CST6 Cystatin E/M in Felis catus

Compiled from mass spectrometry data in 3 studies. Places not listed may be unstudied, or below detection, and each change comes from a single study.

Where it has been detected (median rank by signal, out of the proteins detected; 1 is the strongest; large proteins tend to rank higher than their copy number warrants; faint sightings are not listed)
urine	no. 90 of 200 (1 study)
blood serum	no. 330 of 1600 (1 study)
renal cortex	no. 1800 of 2600 (1 study)